== RHTO_01610 – Pyruvate kinase, Rhodotorula toruloides ==

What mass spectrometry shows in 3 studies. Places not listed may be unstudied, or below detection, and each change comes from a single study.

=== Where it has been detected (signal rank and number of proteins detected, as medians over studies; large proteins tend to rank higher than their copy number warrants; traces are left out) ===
* cultured cells — no. 150 of 2800 (3 studies, 19 to 230)

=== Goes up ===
* 120 h stationary phase vs 48 h exponential phase, in Rhodotorula toruloides cells grown on xylose in batch bioreactors: 1.8x (n=3)
* 168 h late stationary phase vs 48 h exponential phase, in Rhodotorula toruloides cells grown on xylose in batch bioreactors: 1.7x (n=3)